Title: Fatty acids, oxylipins and bile acids in cardiac blood plasma of high-fat-fed C57BL/6J male mice

Male C57BL/6J mice, a strain prone to diet-induced obesity and insulin resistance, were fed a diet with 60% of calories from fat for 12 weeks. After a short fast, blood was taken by cardiac puncture, giving systemic (peripheral) plasma. Free fatty acids, oxylipins and bile acids were measured by reversed-phase chromatography with negative-mode mass spectrometry.

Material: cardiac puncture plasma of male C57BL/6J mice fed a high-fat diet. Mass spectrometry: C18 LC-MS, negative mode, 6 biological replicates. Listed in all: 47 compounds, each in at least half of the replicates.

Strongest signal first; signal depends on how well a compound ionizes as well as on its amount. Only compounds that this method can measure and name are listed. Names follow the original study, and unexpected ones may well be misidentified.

1. Docosahexaenoic acid
2. Arachidonic acid
3. Oleic acid
4. Linoleic acid
5. 12,13-DiHOME
6. Glucose
7. Palmitic acid
8. 4-Hydroxyphenylacetic acid
9. Tauroursodeoxycholic acid
10. Arachidic acid
11. Stearic acid
12. Heptadecanoic acid
13. Docosapentaenoic acid
14. Indoleacetic acid
15. Palmitoleic acid
16. Adrenic acid
17. Taurodeoxycholic acid
18. Sebacic acid
19. Eicosapentaenoic acid
20. Eicosatrienoic acid
21. Pentadecanoic acid
22. Capric acid
23. 15-HETE
24. Eicosanedioic acid
25. Lauric acid
26. Myristoleic acid
27. Taurochenodeoxycholic acid
28. Eicosenoic acid
29. Nonadecanoic acid
30. Eicosadienoic acid
31. 3-Hydroxydecanoic acid
32. 2-Hydroxyhexadecanoic acid
33. 3-Hydroxyoctanoic acid
34. 16-Hydroxypalmitic acid
35. 12-HETE
36. Tetradecanedioic acid
37. Tridecanoic acid
38. 2-Hydroxystearic acid
39. Hexadecanedioic acid
40. Taurocholic acid
41. Myristic acid
42. 17-Methylstearic acid
43. 3-Methyladipic acid
44. Azelaic acid
45. N-Acetyltyrosine
46. Palmitoylethanolamide
47. 13-HODE

Long-chain free fatty acids lead the list, with docosahexaenoic, arachidonic, oleic and linoleic acids at the top. The linoleate-derived diol 12,13-DiHOME and the conjugated bile acid tauroursodeoxycholic acid are also prominent.